# Ribosomal protein S6 kinase alpha-3 (Rps6ka3), Mus musculus (entries 1 to 221 of 442)

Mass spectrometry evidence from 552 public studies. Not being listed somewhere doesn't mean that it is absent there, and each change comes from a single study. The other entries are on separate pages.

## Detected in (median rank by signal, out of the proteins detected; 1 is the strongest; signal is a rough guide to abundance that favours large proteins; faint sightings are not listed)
- blood basophils: no. 160 of 3700 (1 study)
- Y1 cells: no. 270 of 3400 (1 study)
- nucleus pulposus: no. 300 of 4300 (1 study)
- spermatocytes: no. 390 of 7000 (1 study)
- B16 cells: no. 360 of 5600 (1 study)
- bone marrow inflammatory monocytes: no. 520 of 6700 (1 study)
- B16-F10 cells: no. 600 of 7400 (1 study)
- colon (Mus musculus with Citrobacter rodentium): no. 500 of 4700 (1 study)
- Paneth cells: no. 530 of 4600 (1 study)
- lymph node T cells: no. 680 of 7000 (1 study)
- glomeruli: no. 810 of 9700 (1 study)
- mini-oocytes: no. 640 of 6000 (1 study)
- Paneth cells (Mus musculus with Salmonella enterica): no. 560 of 4600 (1 study)
- embryo head: no. 730 of 7400 (1 study)
- LLC cells: no. 630 of 5500 (1 study)
- naive CD8+ T cells: no. 660 of 4700 (2 studies, 550 to 770)
- alveolar type 2 cells: no. 590 of 3700 (1 study)
- γδT17 cells: no. 760 of 6100 (1 study)
- skin: no. 730 of 5500 (2 studies, 700 to 770)
- head: no. 750 of 5800 (1 study)
- T-cell blasts: no. 640 of 4100 (1 study)
- activated splenocytes: no. 710 of 5000 (1 study)
- CD4+ T cells: no. 780 of 6100 (9 studies, middle half 590 to 1300)
- Th2 cells: no. 860 of 7200 (2 studies, 660 to 1100)
- diaphragm: no. 790 of 6100 (1 study)
- alveolar macrophages: no. 650 of 4000 (1 study)
- B cells: no. 840 of 6800 (2 studies, 770 to 920)
- Th17 cells: no. 720 of 4600 (2 studies, 530 to 900)
- lung tumor: no. 790 of 5500 (1 study)
- cortical thymic epithelial cells: no. 580 of 2900 (1 study)
- spleen T cells: no. 620 of 3300 (1 study)
- stomach: no. 950 of 7700 (3 studies, 680 to 1700)
- dendritic cells: no. 260 of 560 (1 study)
- intestinal crypts: no. 700 of 4100 (1 study)
- large intestine: no. 960 of 7300 (1 study)
- dorsal root ganglion macrophages: no. 490 of 1900 (1 study)
- muscle: no. 680 of 3500 (2 studies, 660 to 700)
- gonadal adipose tissue: no. 940 of 6400 (1 study)
- spinal cord neural stem cells: no. 870 of 5400 (1 study)
- bone marrow-derived dendritic cells: no. 660 of 2900 (2 studies, 530 to 790)
- cytotoxic T cells: no. 1000 of 6600 (5 studies, 820 to 1500)
- natural killer cells: no. 840 of 4600 (2 studies)
- lung: no. 950 of 5700 (18 studies, middle half 800 to 1500)
- colon epithelium (Mus musculus with Citrobacter rodentium): no. 1000 of 6300 (1 study)
- gonadal white adipocytes: no. 1100 of 7600 (1 study)
- bone marrow-derived macrophages: no. 920 of 5100 (11 studies, middle half 770 to 990)
- thymus: no. 1200 of 7800 (3 studies, 430 to 1400)
- quadriceps muscle: no. 740 of 3100 (3 studies, 490 to 1200)
- T cells: no. 970 of 5100 (4 studies, 570 to 1000)
- ML-1 cells: no. 1100 of 7000 (1 study)
- epididymal white adipose tissue: no. 960 of 4800 (5 studies, 490 to 1300)
- peritoneal macrophages: no. 1100 of 6800 (1 study)
- tail tendon: no. 670 of 2300 (1 study)
- subcutaneous white adipose tissue: no. 1100 of 6100 (3 studies, 1100 to 1800)
- spinal cord stem cell cultures: no. 980 of 4900 (1 study)
- subcutaneous adipose tissue: no. 1100 of 6200 (2 studies, 840 to 1400)
- spermatogonia: no. 1100 of 5900 (2 studies, 720 to 1500)
- naive CD4+ T cells: no. 840 of 3500 (4 studies, 420 to 1100)
- visceral adipose tissue: no. 1100 of 6300 (2 studies, 800 to 1500)
- spleen B cells: no. 1100 of 5900 (2 studies, 860 to 1300)
- distal colon: no. 1100 of 6000 (1 study)
- spinal cord macrophages: no. 1300 of 8400 (1 study)
- spleen: no. 1100 of 6300 (12 studies, middle half 810 to 1400)
- iKras PDAC cells: no. 1100 of 5100 (1 study)
- marginal zone B cells: no. 1100 of 4900 (1 study)
- splenic marginal zone B cells: no. 1100 of 4900 (1 study)
- lung neutrophils: no. 960 of 4000 (2 studies, 910 to 1000)
- lung fibroblasts: no. 1300 of 7100 (1 study)
- macrophages: no. 1100 of 5500 (2 studies, 1100 to 1200)
- immortalized bone marrow-derived macrophages: no. 1000 of 4400 (5 studies, 660 to 2400)
- neural progenitor cells: no. 1100 of 4600 (2 studies, 780 to 1300)
- RAW264.7 cells (Mus musculus with Streptococcus suis): no. 840 of 2800 (1 study)
- CD8+ T cells: no. 1300 of 6500 (15 studies, middle half 570 to 1500)
- kidney glomerulus: no. 1500 of 8800 (1 study)
- skin fibroblasts: no. 1200 of 5400 (1 study)
- proximal colon: no. 1300 of 5900 (1 study)
- neocortex: no. 1200 of 5100 (1 study)
- forepaw: no. 990 of 3500 (1 study)
- rectus femoris muscle: no. 880 of 2700 (1 study)
- glomerular endothelial cells: no. 1100 of 4000 (1 study)
- back skin: no. 1000 of 3600 (1 study)
- pancreatic islets: no. 1300 of 5900 (5 studies, 1200 to 1700)
- activated B cells: no. 1500 of 7800 (2 studies, 880 to 2200)
- blood myeloid cells: no. 1300 of 6000 (1 study)
- reprogrammed hepatocytes: no. 1100 of 3800 (1 study)
- bone marrow pro/pre-B cells: no. 1100 of 4200 (1 study)
- activated CD4+ T cells: no. 1200 of 4600 (2 studies, 1000 to 1400)
- ovary: no. 1500 of 6900 (2 studies, 840 to 2100)
- full-grown oocytes: no. 990 of 3200 (2 studies, 930 to 1000)
- mast cells: no. 1400 of 6600 (1 study)
- somites: no. 1500 of 7500 (1 study)
- oocytes: no. 1100 of 3600 (5 studies, 840 to 1400)
- GT1-7 cells: no. 1100 of 3700 (1 study)
- adipose tissue: no. 1400 of 6500 (1 study)
- lung tumor-derived cells: no. 750 of 1800 (1 study)
- MutuDC cells: no. 1400 of 6400 (1 study)
- cornea: no. 600 of 1100 (1 study)
- anterior presomitic mesoderm: no. 1600 of 7500 (1 study)
- N9 microglia: no. 1400 of 6300 (1 study)
- C2C12 cells: no. 1400 of 6100 (2 studies, 1100 to 1700)
- cecum: no. 1200 of 4200 (1 study)
- cancer-associated fibroblasts: no. 1400 of 5500 (1 study)
- fibroblasts: no. 1500 of 6400 (2 studies, 1100 to 1800)
- preMegE bone marrow progenitors: no. 1200 of 4200 (1 study)
- colon: no. 1100 of 3300 (12 studies, middle half 700 to 1200)
- RAW264.7 cells: no. 1300 of 5100 (4 studies, 900 to 1700)
- bone marrow-derived dendritic cells (Mus musculus with Murine coronavirus): no. 930 of 2600 (1 study)
- hematopoietic progenitor cells: no. 1500 of 6600 (1 study)
- colon epithelial cells: no. 1300 of 4700 (5 studies, 610 to 2300)
- tenocytes: no. 1500 of 6200 (1 study)
- posterior presomitic mesoderm: no. 1600 of 7400 (1 study)
- peritoneal exudate cells: no. 1300 of 4700 (1 study)
- bone marrow monocytes: no. 1200 of 4100 (1 study)
- ileum: no. 1500 of 6100 (1 study)
- synovial fluid cells: no. 1100 of 3100 (1 study)
- aorta: no. 1300 of 4400 (3 studies, 1300 to 2200)
- immortalized macrophages: no. 1400 of 4900 (1 study)
- gastric epithelial cells: no. 1300 of 4400 (1 study)
- pancreatic epithelial cells: no. 1500 of 5400 (1 study)
- preosteoclasts: no. 1500 of 5600 (1 study)
- testis: no. 1600 of 6600 (6 studies, 1200 to 3100)
- Hoxb8-derived macrophages: no. 1400 of 5100 (2 studies, 950 to 1900)
- mesangial cells: no. 1200 of 3500 (1 study)
- glomerulus: no. 1300 of 4100 (4 studies, 1100 to 2600)
- microglia: no. 1600 of 6000 (9 studies, middle half 1200 to 2000)
- right atrium: no. 1500 of 5500 (2 studies, 1300 to 1800)
- LM3 cells: no. 1600 of 5800 (1 study)
- liver sinusoidal endothelial cells: no. 1700 of 6500 (1 study)
- embryo: no. 1500 of 5400 (2 studies, 1500 to 1600)
- skeletal muscle: no. 1300 of 3700 (12 studies, middle half 820 to 1600)
- liver endothelial cells: no. 1400 of 4100 (1 study)
- BMA3.1A7 cells: no. 1600 of 5500 (1 study)
- gastruloids: no. 1500 of 5000 (1 study)
- paw skin: no. 1800 of 6900 (2 studies, 1700 to 1800)
- soleus muscle: no. 1500 of 4800 (5 studies, 890 to 2200)
- sciatic nerve: no. 1600 of 5500 (6 studies, 1200 to 2300)
- blood plasma: no. 1100 of 2400 (1 study)
- cortical astrocytes: no. 1700 of 6500 (1 study)
- thoracic aorta: no. 1900 of 7900 (1 study)
- left atrium: no. 1600 of 5300 (2 studies, 1300 to 1800)
- cultured microglia: no. 1800 of 7000 (1 study)
- embryonic fibroblasts: no. 1600 of 5500 (23 studies, middle half 1100 to 1900)
- reticulocytes: no. 960 of 1900 (1 study)
- J774A.1 cells: no. 1700 of 5900 (1 study)
- blood progenitor cells: no. 2000 of 8300 (1 study)
- pancreatic cancer organoids: no. 1600 of 5100 (1 study)
- saliva: no. 1200 of 2700 (1 study)
- bone marrow: no. 1800 of 6200 (3 studies, 1000 to 2300)
- kidney: no. 1700 of 5800 (20 studies, middle half 1200 to 2500)
- pancreas: no. 2000 of 7400 (2 studies, 1700 to 2200)
- MII oocytes: no. 1600 of 5200 (3 studies, 1100 to 1700)
- hepatoma cells: no. 2100 of 8600 (1 study)
- small cell lung cancer cells: no. 1700 of 5700 (1 study)
- late 1-cell embryo: no. 1700 of 5200 (2 studies, 1600 to 1700)
- late 2-cell embryo: no. 1700 of 5200 (2 studies, 1600 to 1700)
- pancreatic cancer cells: no. 1900 of 7100 (1 study)
- pericytes: no. 1600 of 5000 (1 study)
- dorsal root ganglion: no. 2000 of 7900 (3 studies, 1700 to 2100)
- cardiac outflow tract: no. 1800 of 6200 (1 study)
- MH22a cells: no. 1800 of 6300 (1 study)
- Ba/F3 cells: no. 1600 of 4900 (3 studies, 600 to 2600)
- MPC3 cells: no. 1200 of 2500 (1 study)
- lung adenocarcinoma cells: no. 1700 of 5500 (1 study)
- tibialis anterior muscle: no. 1100 of 2400 (2 studies, 1100 to 1200)
- lineage-negative bone marrow cells: no. 1500 of 4000 (1 study)
- gastrocnemius muscle: no. 1400 of 3400 (5 studies, 460 to 1600)
- Hepa 1-6 cells: no. 1800 of 6100 (2 studies, 680 to 3000)
- muscle stem cells: no. 1800 of 5900 (2 studies, 1300 to 2300)
- podocytes: no. 1700 of 5500 (2 studies, 730 to 2800)
- peripheral nerve: no. 1300 of 2900 (1 study)
- AML cells: no. 1800 of 5600 (1 study)
- intestine: no. 2100 of 7600 (3 studies, 1400 to 2200)
- round spermatids: no. 2000 of 7000 (1 study)
- liver-recruited macrophages: no. 1600 of 4600 (1 study)
- preCFU-E bone marrow progenitors: no. 1600 of 4400 (1 study)
- Neuro-2a cells: no. 2000 of 6900 (3 studies, 1000 to 3000)
- IMG microglial cells: no. 2100 of 7700 (2 studies)
- kidney abscess (Mus musculus with Staphylococcus aureus): no. 1100 of 2100 (1 study)
- peritoneal mast cells: no. 1700 of 4700 (1 study)
- astrocytes: no. 2000 of 6800 (2 studies, 1600 to 2500)
- NSC-34 cells: no. 2000 of 6300 (1 study)
- mammary xenograft tumor (Homo sapiens with Mus musculus): no. 2300 of 8100 (1 study)
- induced regulatory T cells: no. 1600 of 3800 (1 study)
- Pfa1 cells: no. 1600 of 4100 (1 study)
- 4-cell embryo: no. 1500 of 3600 (2 studies, 1400 to 1700)
- cerebrospinal fluid: no. 1400 of 2800 (1 study)
- intestinal organoids: no. 1800 of 4600 (3 studies, 1600 to 2100)
- pluripotent stem cells: no. 2200 of 7000 (1 study)
- activated T cells: no. 1200 of 2300 (1 study)
- pre-B cells: no. 1400 of 3000 (2 studies, 1300 to 1500)
- 3T3-L1 adipocytes: no. 1400 of 3000 (1 study)
- small intestine: no. 2100 of 6000 (2 studies, 1100 to 3000)
- NIH-3T3 cells: no. 1900 of 5300 (6 studies, 860 to 3500)
- jejunum: no. 2000 of 5400 (3 studies, 1800 to 2200)
- splenic CD4+ T cells: no. 1100 of 1700 (1 study)
- intestinal epithelial cells: no. 2300 of 7300 (1 study)
- colon enterocytes: no. 1000 of 1500 (1 study)
- bone marrow neutrophils: no. 1700 of 4000 (3 studies, 780 to 1800)
- muscle-tendon junction: no. 1600 of 3400 (1 study)
- bEnd.3 cells: no. 2000 of 5300 (2 studies, 1400 to 2600)
- CLU177 cells: no. 1800 of 4100 (1 study)
- nucleus accumbens: no. 2000 of 5400 (1 study)
- colon crypt stem cells: no. 1100 of 1600 (1 study)
- heart: no. 1900 of 4700 (20 studies, middle half 1400 to 2700)
- neuroblastoma tumor: no. 2500 of 8200 (2 studies, 2100 to 2900)
- 8-cell embryo: no. 1800 of 3900 (2 studies, 1500 to 2000)
- embryonic cerebral cortex: no. 2200 of 6200 (2 studies, 2100 to 2300)
- cecal submucosal edema: no. 1300 of 2100 (1 study)
- left ventricle: no. 2000 of 4900 (4 studies, 1400 to 2200)
- MIN6 cells: no. 2200 of 5600 (2 studies, 1100 to 3300)
- forearm bone: no. 2300 of 6400 (1 study)
- heart left ventricle: no. 2100 of 5000 (3 studies, 1800 to 2300)
- neural retina: no. 2300 of 6200 (2 studies, 1800 to 2900)
- 2-cell embryo: no. 1400 of 2200 (1 study)
- calvaria: no. 2100 of 4600 (1 study)
- retina: no. 2300 of 5900 (6 studies, 660 to 3300)
- granulosa cells: no. 1700 of 3200 (1 study)
- pelvis: no. 2400 of 6100 (1 study)
- right ventricle: no. 2200 of 4900 (3 studies, 1600 to 2200)
- striatum: no. 2600 of 7200 (4 studies, 2500 to 3200)
- leukemia stem cells: no. 2500 of 6100 (2 studies, 1400 to 3600)